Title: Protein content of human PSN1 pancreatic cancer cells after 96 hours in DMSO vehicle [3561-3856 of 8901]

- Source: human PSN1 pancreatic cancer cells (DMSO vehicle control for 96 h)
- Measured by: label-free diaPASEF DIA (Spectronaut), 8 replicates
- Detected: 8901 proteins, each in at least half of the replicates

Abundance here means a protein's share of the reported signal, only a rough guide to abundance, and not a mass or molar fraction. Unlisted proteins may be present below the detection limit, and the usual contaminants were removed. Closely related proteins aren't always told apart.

Gem-associated protein 2 (GEMIN2) [O14893]: 39 ppm; 3'-5' exoribonuclease 1 (ERI1) [Q8IV48]: 39 ppm; Serine/threonine-protein phosphatase 6 regulatory subunit 2 (PPP6R2) [O75170]: 39 ppm; TELO2-interacting protein 1 homolog (TTI1) [O43156]: 39 ppm; Receptor-type tyrosine-protein phosphatase kappa (PTPRK) [Q15262]: 39 ppm; Probable E3 ubiquitin-protein ligase HERC4 (HERC4) [Q5GLZ8]: 39 ppm; Adenosine 3'-phospho 5'-phosphosulfate transporter 1 (SLC35B2) [Q8TB61]: 39 ppm; Methylglutaconyl-CoA hydratase, mitochondrial (AUH) [Q13825]: 39 ppm; Mitochondrial inner membrane m-AAA protease component paraplegin (SPG7) [Q9UQ90]: 39 ppm; Rab9 effector protein with kelch motifs (RABEPK) [Q7Z6M1]: 39 ppm; Ubiquilin-2 (UBQLN2) [Q9UHD9]: 38 ppm; N-terminal kinase-like protein (SCYL1) [Q96KG9]: 38 ppm.
Cartilage-associated protein (CRTAP) [O75718]: 38 ppm; Fibronectin type III domain-containing protein 3B (FNDC3B) [Q53EP0]: 38 ppm; WD repeat-containing protein 89 (WDR89) [Q96FK6]: 38 ppm; Creatine kinase B-type (CKB) [P12277]: 38 ppm; Histone lysine demethylase PHF8 (PHF8) [Q9UPP1]: 38 ppm; Aminopeptidase N (ANPEP) [P15144]: 38 ppm; Polyribonucleotide 5'-hydroxyl-kinase Clp1 (CLP1) [Q92989]: 38 ppm; Rho GTPase-activating protein 26 (ARHGAP26) [Q9UNA1]: 38 ppm; Peptide-N(4)-(N-acetyl-beta-glucosaminyl)asparagine amidase (NGLY1) [Q96IV0]: 38 ppm; Hypoxia-inducible factor 1-alpha inhibitor (HIF1AN) [Q9NWT6]: 38 ppm; C-type lectin domain family 2 member B (CLEC2B) [Q92478]: 38 ppm; Sorting nexin-17 (SNX17) [Q15036]: 38 ppm.
Disintegrin and metalloproteinase domain-containing protein 17 (ADAM17) [P78536]: 38 ppm; Solute carrier family 35 member F2 (SLC35F2) [Q8IXU6]: 38 ppm; High mobility group protein 20A (HMG20A) [Q9NP66]: 38 ppm; TOX high mobility group box family member 4 (TOX4) [O94842]: 38 ppm; Charged multivesicular body protein 2b (CHMP2B) [Q9UQN3]: 38 ppm; Cdc42 effector protein 4 (CDC42EP4) [Q9H3Q1]: 38 ppm; Translation machinery-associated protein 16 (TMA16) [Q96EY4]: 38 ppm; TBC1 domain family member 23 (TBC1D23) [Q9NUY8]: 38 ppm; Mevalonate kinase (MVK) [Q03426]: 38 ppm; Exocyst complex component 6B (EXOC6B) [Q9Y2D4]: 38 ppm; Arf-GAP with SH3 domain, ANK repeat and PH domain-containing protein 1 (ASAP1) [Q9ULH1]: 38 ppm; Non-histone chromosomal protein HMG-17 (HMGN2) [P05204]: 38 ppm.
Melanophilin (MLPH) [Q9BV36]: 38 ppm; TBC1 domain family member 13 (TBC1D13) [Q9NVG8]: 38 ppm; Tyrosine-protein kinase JAK1 (JAK1) [P23458]: 38 ppm; Pre-mRNA-processing factor 17 (CDC40) [O60508]: 38 ppm; Large ribosomal subunit protein mL64 (GADD45GIP1) [Q8TAE8]: 38 ppm; V-type proton ATPase subunit G 1 (ATP6V1G1) [O75348]: 38 ppm; Complex I intermediate-associated protein 30, mitochondrial (NDUFAF1) [Q9Y375]: 38 ppm; BRISC and BRCA1-A complex member 1 (BABAM1) [Q9NWV8]: 38 ppm; Prolyl 3-hydroxylase OGFOD1 (OGFOD1) [Q8N543]: 38 ppm; Protein GOLM2 (GOLM2) [Q6P4E1]: 38 ppm; Unconventional myosin-Va (MYO5A) [Q9Y4I1]: 38 ppm; Rho-related GTP-binding protein RhoB (RHOB) [P62745]: 38 ppm.
HLA class I histocompatibility antigen, A alpha chain (HLA-A) [P04439]: 38 ppm; Conserved oligomeric Golgi complex subunit 1 (COG1) [Q8WTW3]: 38 ppm; Signal transducer and activator of transcription 6 (STAT6) [P42226]: 38 ppm; Pleckstrin homology-like domain family B member 1 (PHLDB1) [Q86UU1]: 38 ppm; Protein NDRG3 (NDRG3) [Q9UGV2]: 38 ppm; Ubiquitin carboxyl-terminal hydrolase 34 (USP34) [Q70CQ2]: 38 ppm; Calpain-8 (CAPN8) [A6NHC0]: 38 ppm; Translocating chain-associated membrane protein 1 (TRAM1) [Q15629]: 38 ppm; Trimeric intracellular cation channel type B (TMEM38B) [Q9NVV0]: 38 ppm; Serine/threonine-protein kinase 4 (STK4) [Q13043]: 38 ppm; Dynactin subunit 3 (DCTN3) [O75935]: 38 ppm; Large ribosomal subunit protein mL55 (MRPL55) [Q7Z7F7]: 38 ppm.
NEDD8 ultimate buster 1 (NUB1) [Q9Y5A7]: 37 ppm; Ladinin-1 (LAD1) [O00515]: 37 ppm; Intercellular adhesion molecule 1 (ICAM1) [P05362]: 37 ppm; Serpin B5 (SERPINB5) [P36952]: 37 ppm; TATA box-binding protein-like 1 (TBPL1) [P62380]: 37 ppm; Mortality factor 4-like protein 2 (MORF4L2) [Q15014]: 37 ppm; ATP-binding cassette sub-family B member 6 (ABCB6) [Q9NP58]: 37 ppm; Breast cancer anti-estrogen resistance protein 3 (BCAR3) [O75815]: 37 ppm; WD repeat-containing protein 55 (WDR55) [Q9H6Y2]: 37 ppm; Transcription elongation factor A protein-like 4 (TCEAL4) [Q96EI5]: 37 ppm; Ubiquitin-conjugating enzyme E2 A (UBE2A) [P49459]: 37 ppm; Lipid scramblase CLPTM1L (CLPTM1L) [Q96KA5]: 37 ppm.
ADP-ribosylation factor-like protein 6 (ARL6) [Q9H0F7]: 37 ppm; Pre-mRNA-splicing regulator WTAP (WTAP) [Q15007]: 37 ppm; Ras-related protein Rab-27A (RAB27A) [P51159]: 37 ppm; Acyl-coenzyme A thioesterase THEM4 (THEM4) [Q5T1C6]: 37 ppm; Tetratricopeptide repeat protein 27 (TTC27) [Q6P3X3]: 37 ppm; Caveolin-2 (CAV2) [P51636]: 37 ppm; Pyruvate kinase PKLR (PKLR) [P30613]: 37 ppm; Formin-binding protein 4 (FNBP4) [Q8N3X1]: 37 ppm; Ceramide synthase 6 (CERS6) [Q6ZMG9]: 37 ppm; Ragulator complex protein LAMTOR2 (LAMTOR2) [Q9Y2Q5]: 37 ppm; Mitochondrial fission factor (MFF) [Q9GZY8]: 37 ppm; Putative divalent cation/proton antiporter TMEM165 (TMEM165) [Q9HC07]: 37 ppm.
Dynein axonemal assembly factor 10 (DNAAF10) [Q96MX6]: 37 ppm; SAP30-binding protein (SAP30BP) [Q9UHR5]: 37 ppm; BET1 homolog (BET1) [O15155]: 37 ppm; Caspase-3 (CASP3) [P42574]: 37 ppm; Pseudouridylate synthase TRUB1 (TRUB1) [Q8WWH5]: 37 ppm; Cap-specific mRNA (nucleoside-2'-O-)-methyltransferase 1 (CMTR1) [Q8N1G2]: 37 ppm; AT-rich interactive domain-containing protein 1A (ARID1A) [O14497]: 37 ppm; Beta-hexosaminidase subunit alpha (HEXA) [P06865]: 37 ppm; Cell division cycle protein 16 homolog (CDC16) [Q13042]: 37 ppm; Vesicle transport protein SFT2B (SFT2D2) [O95562]: 37 ppm; Ubiquitin-conjugating enzyme E2 R2 (UBE2R2) [Q712K3]: 37 ppm; Small ribosomal subunit protein uS14m (MRPS14) [O60783]: 37 ppm.
GPI-anchor transamidase component PIGT (PIGT) [Q969N2]: 37 ppm; Arf-GAP with coiled-coil, ANK repeat and PH domain-containing protein 2 (ACAP2) [Q15057]: 37 ppm; Very long chain fatty acid elongase 5 (ELOVL5) [Q9NYP7]: 37 ppm; Anaphase-promoting complex subunit 4 (ANAPC4) [Q9UJX5]: 37 ppm; Putative RNA-binding protein 15B (RBM15B) [Q8NDT2]: 37 ppm; 1-phosphatidylinositol 4,5-bisphosphate phosphodiesterase delta-3 (PLCD3) [Q8N3E9]: 37 ppm; Protein BRICK1 (BRK1) [Q8WUW1]: 37 ppm; Protein FMC1 homolog (FMC1) [Q96HJ9]: 37 ppm; Exportin-6 (XPO6) [Q96QU8]: 37 ppm; Beta/gamma crystallin domain-containing protein 1 (CRYBG1) [Q9Y4K1]: 37 ppm; Protein O-glucosyltransferase 1 (POGLUT1) [Q8NBL1]: 37 ppm; General transcription factor IIH subunit 2 (GTF2H2/GTF2H2C) [Q13888]: 37 ppm.
MICOS complex subunit MIC27 (APOOL) [Q6UXV4]: 37 ppm; Dimethyladenosine transferase 1, mitochondrial (TFB1M) [Q8WVM0]: 37 ppm; Vacuolar protein-sorting-associated protein 36 (VPS36) [Q86VN1]: 37 ppm; ELMO domain-containing protein 2 (ELMOD2) [Q8IZ81]: 37 ppm; Peflin (PEF1) [Q9UBV8]: 37 ppm; Disco-interacting protein 2 homolog A (DIP2A) [Q14689]: 37 ppm; MAP kinase-activating death domain protein (MADD) [Q8WXG6]: 37 ppm; BAG family molecular chaperone regulator 3 (BAG3) [O95817]: 37 ppm; Pyridoxal phosphate homeostasis protein (PLPBP) [O94903]: 37 ppm; Myelin protein zero-like protein 1 (MPZL1) [O95297]: 36 ppm; Zinc transporter 7 (SLC30A7) [Q8NEW0]: 36 ppm; Rho-related GTP-binding protein RhoC (RHOC) [P08134]: 36 ppm.
Large subunit GTPase 1 homolog (LSG1) [Q9H089]: 36 ppm; Protein bicaudal D homolog 2 (BICD2) [Q8TD16]: 36 ppm; U6 snRNA-associated Sm-like protein LSm7 (LSM7) [Q9UK45]: 36 ppm; Tetraspanin-3 (TSPAN3) [O60637]: 36 ppm; Enoyl-[acyl-carrier-protein] reductase, mitochondrial (MECR) [Q9BV79]: 36 ppm; Essential MCU regulator, mitochondrial (SMDT1) [Q9H4I9]: 36 ppm; Geranylgeranyl transferase type-1 subunit beta (PGGT1B) [P53609]: 36 ppm; Pleckstrin homology-like domain family A member 1 (PHLDA1) [Q8WV24]: 36 ppm; Protein phosphatase 1 regulatory subunit 14A (PPP1R14A) [Q96A00]: 36 ppm; Phosphatidylinositol 5-phosphate 4-kinase type-2 gamma (PIP4K2C) [Q8TBX8]: 36 ppm; Metaxin-3 (MTX3) [Q5HYI7]: 36 ppm; Thioredoxin-related transmembrane protein 4 (TMX4) [Q9H1E5]: 36 ppm.
5'-nucleotidase domain-containing protein 1 (NT5DC1) [Q5TFE4]: 36 ppm; Nuclease EXOG, mitochondrial (EXOG) [Q9Y2C4]: 36 ppm; E3 ubiquitin-protein ligase RING2 (RNF2) [Q99496]: 36 ppm; DNA-directed RNA polymerase II subunit RPB7 (POLR2G) [P62487]: 36 ppm; Transmembrane protein 256 (TMEM256) [Q8N2U0]: 36 ppm; RING finger protein 214 (RNF214) [Q8ND24]: 36 ppm; Integrator complex subunit 10 (INTS10) [Q9NVR2]: 36 ppm; Large ribosomal subunit protein uL30m (MRPL30) [Q8TCC3]: 36 ppm; Nucleotidyltransferase MB21D2 (MB21D2) [Q8IYB1]: 36 ppm; 12S rRNA N(4)-cytidine methyltransferase METTL15 (METTL15) [A6NJ78]: 36 ppm; Peroxisomal biogenesis factor 3 (PEX3) [P56589]: 36 ppm; RNA pseudouridylate synthase domain-containing protein 1 (RPUSD1) [Q9UJJ7]: 36 ppm.
M-phase phosphoprotein 8 (MPHOSPH8) [Q99549]: 36 ppm; Spastin (SPAST) [Q9UBP0]: 36 ppm; Caspase recruitment domain-containing protein 11 (CARD11) [Q9BXL7]: 36 ppm; Cytochrome c oxidase assembly factor 7 (COA7) [Q96BR5]: 36 ppm; Ribonuclease P protein subunit p25 (RPP25) [Q9BUL9]: 36 ppm; Mediator of RNA polymerase II transcription subunit 16 (MED16) [Q9Y2X0]: 36 ppm; E3 ubiquitin-protein ligase RNF113A (RNF113A) [O15541]: 36 ppm; AP-1 complex subunit sigma-3 (AP1S3) [Q96PC3]: 36 ppm; Chromosome transmission fidelity protein 18 homolog (CHTF18) [Q8WVB6]: 36 ppm; Probable ribosome biogenesis protein RLP24 (RSL24D1) [Q9UHA3]: 36 ppm; Transcriptional repressor CTCF (CTCF) [P49711]: 36 ppm; Transcription initiation factor TFIID subunit 6 (TAF6) [P49848]: 36 ppm.
Acyl-CoA dehydrogenase family member 11 (ACAD11) [Q709F0]: 36 ppm; Ran-binding protein 3 (RANBP3) [Q9H6Z4]: 36 ppm; Golgi apparatus protein 1 (GLG1) [Q92896]: 36 ppm; Sedoheptulokinase (SHPK) [Q9UHJ6]: 36 ppm; [histone H3]-trimethyl-L-lysine(9) demethylase (KDM4B) [A0A0C4DFL8]: 36 ppm; Golgi phosphoprotein 3 (GOLPH3) [Q9H4A6]: 36 ppm; Cell surface hyaluronidase CEMIP2 (CEMIP2) [Q9UHN6]: 36 ppm; Tubulin-specific chaperone C (TBCC) [Q15814]: 36 ppm; Sterile alpha motif domain-containing protein 9 (SAMD9) [Q5K651]: 36 ppm; DNA-directed RNA polymerase I subunit RPA34 (POLR1G) [O15446]: 36 ppm; Nuclear valosin-containing protein-like (NVL) [O15381]: 36 ppm; N-acetylgalactosaminyltransferase 7 (GALNT7) [Q86SF2]: 36 ppm.
Transmembrane protein 160 (TMEM160) [Q9NX00]: 36 ppm; Dynactin subunit 5 (DCTN5) [Q9BTE1]: 36 ppm; RNA-binding protein Musashi homolog 2 (MSI2) [Q96DH6]: 36 ppm; E3 ubiquitin-protein ligase LRSAM1 (LRSAM1) [Q6UWE0]: 36 ppm; Intraflagellar transport protein 27 homolog (IFT27) [Q9BW83]: 36 ppm; Leucine-rich repeat protein SHOC-2 (SHOC2) [Q9UQ13]: 36 ppm; Tripeptidyl-peptidase 1 (TPP1) [O14773]: 36 ppm; Proline-rich protein PRCC (PRCC) [Q92733]: 35 ppm; Mitotic-spindle organizing protein 1 (MZT1) [Q08AG7]: 35 ppm; COP9 signalosome complex subunit 7b (COPS7B) [Q9H9Q2]: 35 ppm; HCLS1-associated protein X-1 (HAX1) [O00165]: 35 ppm; Bcl-2 homologous antagonist/killer (BAK1) [Q16611]: 35 ppm.
Interferon regulatory factor 2-binding protein 1 (IRF2BP1) [Q8IU81]: 35 ppm; General transcription and DNA repair factor IIH helicase/translocase subunit XPB (ERCC3) [P19447]: 35 ppm; Tyrosine-protein kinase receptor UFO (AXL) [P30530]: 35 ppm; Long-chain fatty acid transport protein 2 (SLC27A2) [O14975]: 35 ppm; PHD finger protein 14 (PHF14) [O94880]: 35 ppm; Fibrous sheath-interacting protein 1 (FSIP1) [Q8NA03]: 35 ppm; Exportin-4 (XPO4) [Q9C0E2]: 35 ppm; Glutaryl-CoA dehydrogenase, mitochondrial (GCDH) [Q92947]: 35 ppm; Golgi apparatus membrane protein TVP23 homolog C (TVP23C) [Q96ET8]: 35 ppm; Ras-related GTP-binding protein C (RRAGC) [Q9HB90]: 35 ppm; Collagen alpha-1(III) chain (COL3A1) [P02461]: 35 ppm; SLIT-ROBO Rho GTPase-activating protein 1 (SRGAP1) [Q7Z6B7]: 35 ppm.
AT-rich interactive domain-containing protein 1B (ARID1B) [Q8NFD5]: 35 ppm; Zinc finger CCCH domain-containing protein 13 (ZC3H13) [Q5T200]: 35 ppm; Histone-lysine N-methyltransferase EHMT1 (EHMT1) [Q9H9B1]: 35 ppm; Hydroxymethylglutaryl-CoA lyase, mitochondrial (HMGCL) [P35914]: 35 ppm; SURP and G-patch domain-containing protein 2 (SUGP2) [Q8IX01]: 35 ppm; Ubiquinone biosynthesis protein COQ9, mitochondrial (COQ9) [O75208]: 35 ppm; DDB1- and CUL4-associated factor 8 (DCAF8) [Q5TAQ9]: 35 ppm; GPI-anchor transamidase component PIGS (PIGS) [Q96S52]: 35 ppm; Bromodomain-containing protein 2 (BRD2) [P25440]: 35 ppm; Ras and Rab interactor 2 (RIN2) [Q8WYP3]: 35 ppm; Spindlin-1 (SPIN1) [Q9Y657]: 35 ppm; Ceramide transfer protein (CERT1) [Q9Y5P4]: 35 ppm.
Protein MAK16 homolog (MAK16) [Q9BXY0]: 35 ppm; BOS complex subunit TMEM147 (TMEM147) [Q9BVK8]: 35 ppm; Enolase-phosphatase E1 (ENOPH1) [Q9UHY7]: 35 ppm; Cystine/glutamate transporter (SLC7A11) [Q9UPY5]: 35 ppm; Ras GTPase-activating protein nGAP (RASAL2) [Q9UJF2]: 35 ppm; CDP-diacylglycerol--inositol 3-phosphatidyltransferase (CDIPT) [O14735]: 35 ppm; FLYWCH family member 2 (FLYWCH2) [Q96CP2]: 35 ppm; 6-phosphofructo-2-kinase/fructose-2,6-bisphosphatase 2 (PFKFB2) [O60825]: 35 ppm; Haloacid dehalogenase-like hydrolase domain-containing protein 2 (HDHD2) [Q9H0R4]: 35 ppm; Ubiquitin thioesterase otulin (OTULIN) [Q96BN8]: 35 ppm; Histone deacetylase complex subunit SAP30L (SAP30L) [Q9HAJ7]: 35 ppm; Ubiquitin conjugation factor E4 B (UBE4B) [O95155]: 35 ppm.
Oxysterol-binding protein-related protein 2 (OSBPL2) [Q9H1P3]: 35 ppm; Laminin subunit gamma-2 (LAMC2) [Q13753]: 35 ppm; [F-actin]-monooxygenase MICAL3 (MICAL3) [Q7RTP6]: 35 ppm; tRNA (uracil-5-)-methyltransferase homolog A (TRMT2A) [Q8IZ69]: 35 ppm; Tetraspanin-6 (TSPAN6) [O43657]: 35 ppm; Integrator complex subunit 5 (INTS5) [Q6P9B9]: 35 ppm; 3-ketodihydrosphingosine reductase (KDSR) [Q06136]: 35 ppm; MOB kinase activator 3A (MOB3A) [Q96BX8]: 35 ppm; Putative E3 ubiquitin-protein ligase UBR7 (UBR7) [Q8N806]: 35 ppm; NADH dehydrogenase [ubiquinone] 1 beta subcomplex subunit 6 (NDUFB6) [O95139]: 35 ppm; Peroxisomal membrane protein PEX14 (PEX14) [O75381]: 35 ppm; Cyclin-dependent kinase 12 (CDK12) [Q9NYV4]: 35 ppm.
Ubiquitin carboxyl-terminal hydrolase 36 (USP36) [Q9P275]: 35 ppm; AT-rich interactive domain-containing protein 4B (ARID4B) [Q4LE39]: 34 ppm; DnaJ homolog subfamily C member 1 (DNAJC1) [Q96KC8]: 34 ppm; Protein phosphatase 1 regulatory subunit 21 (PPP1R21) [Q6ZMI0]: 34 ppm; Mitogen-activated protein kinase 13 (MAPK13) [O15264]: 34 ppm; Rab GTPase-binding effector protein 1 (RABEP1) [Q15276]: 34 ppm; Histone-binding protein RBBP7 (RBBP7) [Q16576]: 34 ppm; Kinase D-interacting substrate of 220 kDa (KIDINS220) [Q9ULH0]: 34 ppm; Tyrosyl-DNA phosphodiesterase 1 (TDP1) [Q9NUW8]: 34 ppm; Solute carrier family 23 member 2 (SLC23A2) [Q9UGH3]: 34 ppm; Glutamine and serine rich 1 (QSER1) [A0A3B3IRW6]: 34 ppm; Nonsense-mediated mRNA decay factor SMG9 (SMG9) [Q9H0W8]: 34 ppm.
Protein farnesyltransferase/geranylgeranyltransferase type-1 subunit alpha (FNTA) [P49354]: 34 ppm; Ras-related protein R-Ras2 (RRAS2) [P62070]: 34 ppm; Sodium- and chloride-dependent creatine transporter 1 (SLC6A8) [P48029]: 34 ppm; Deubiquitinase OTUD6B (OTUD6B) [Q8N6M0]: 34 ppm; Short-chain specific acyl-CoA dehydrogenase, mitochondrial (ACADS) [P16219]: 34 ppm; Mannose-6-phosphate isomerase (MPI) [P34949]: 34 ppm; Ufm1-specific protease 2 (UFSP2) [Q9NUQ7]: 34 ppm; ATP synthase mitochondrial F1 complex assembly factor 1 (ATPAF1) [Q5TC12]: 34 ppm; Alpha-2-macroglobulin receptor-associated protein (LRPAP1) [P30533]: 34 ppm; NADH dehydrogenase [ubiquinone] iron-sulfur protein 4, mitochondrial (NDUFS4) [O43181]: 34 ppm; Huntingtin-interacting protein 1 (HIP1) [O00291]: 34 ppm; Conserved oligomeric Golgi complex subunit 6 (COG6) [Q9Y2V7]: 34 ppm.
Uncharacterized protein KIAA1671 (KIAA1671) [Q9BY89]: 34 ppm; Solute carrier family 67 member A1 (SLC67A1) [Q96BI1]: 34 ppm; DNA-directed RNA polymerase, mitochondrial (POLRMT) [O00411]: 34 ppm; Deoxynucleotidyltransferase terminal-interacting protein 1 (DNTTIP1) [Q9H147]: 34 ppm; Cytosolic 5'-nucleotidase 3A (NT5C3A) [Q9H0P0]: 34 ppm; Corrinoid adenosyltransferase MMAB (MMAB) [Q96EY8]: 34 ppm; CCR4-NOT transcription complex subunit 7 (CNOT7) [Q9UIV1]: 34 ppm; WD repeat and FYVE domain-containing protein 1 (WDFY1) [Q8IWB7]: 34 ppm; Zinc finger protein 687 (ZNF687) [Q8N1G0]: 34 ppm; Transmembrane protein 161A (TMEM161A) [Q9NX61]: 34 ppm; SWI/SNF-related matrix-associated actin-dependent regulator of chromatin subfamily E member 1 (SMARCE1) [Q969G3]: 34 ppm; E3 ubiquitin-protein ligase XIAP (XIAP) [P98170]: 34 ppm.
Interferon-induced GTP-binding protein Mx2 (MX2) [P20592]: 34 ppm; TBC1 domain family member 17 (TBC1D17) [Q9HA65]: 34 ppm; Formin-binding protein 1 (FNBP1) [Q96RU3]: 34 ppm; Deubiquitinating protein VCPIP1 (VCPIP1) [Q96JH7]: 34 ppm; CCR4-NOT transcription complex subunit 11 (CNOT11) [Q9UKZ1]: 34 ppm; Putative hydrolase DDAH2 (DDAH2) [O95865]: 34 ppm; ADP-ribosylation factor GTPase-activating protein 3 (ARFGAP3) [Q9NP61]: 34 ppm; Sodium-dependent phosphate transporter 1 (SLC20A1) [Q8WUM9]: 34 ppm; Zinc finger protein 787 (ZNF787) [Q6DD87]: 34 ppm; DNA repair protein XRCC4 (XRCC4) [Q13426]: 34 ppm; E3 ubiquitin-protein ligase RNF130 (RNF130) [Q86XS8]: 34 ppm; Ankyrin repeat domain-containing protein 54 (ANKRD54) [Q6NXT1]: 34 ppm.
Ras-associated and pleckstrin homology domains-containing protein 1 (RAPH1) [Q70E73]: 34 ppm; 3'-5' RNA helicase YTHDC2 (YTHDC2) [Q9H6S0]: 34 ppm; Septin-8 (SEPTIN8) [Q92599]: 34 ppm; Protein TASOR (TASOR) [Q9UK61]: 34 ppm; AKT serine/threonine kinase 3 (AKT3) [A0A5F9ZHA9]: 34 ppm; Phosphatidate phosphatase LPIN1 (LPIN1) [Q14693]: 34 ppm; DNA-directed RNA polymerase I subunit RPA43 (POLR1F) [Q3B726]: 34 ppm; ERI1 exoribonuclease 3 (ERI3) [O43414]: 34 ppm; 5'-3' exonuclease PLD3 (PLD3) [Q8IV08]: 34 ppm; PRKR-interacting protein 1 (PRKRIP1) [Q9H875]: 34 ppm; Tetraspanin-31 (TSPAN31) [Q12999]: 34 ppm; Large ribosomal subunit protein bL33m (MRPL33) [O75394]: 34 ppm.
Cytosolic phospholipase A2 (PLA2G4A) [P47712]: 34 ppm; SLC35A4 upstream open reading frame protein (SLC35A4) [L0R6Q1]: 34 ppm; DNA-binding protein REPIN1 (REPIN1) [Q9BWE0]: 34 ppm; Nuclear transcription factor Y subunit gamma (NFYC) [Q13952]: 34 ppm; Dpy-19 like C-mannosyltransferase 1 (DPY19L1) [A0A1B0GW05]: 34 ppm; Formin-like protein 2 (FMNL2) [Q96PY5]: 34 ppm; Zinc finger protein ubi-d4 (DPF2) [Q92785]: 34 ppm; Metal-response element-binding transcription factor 2 (MTF2) [Q9Y483]: 33 ppm.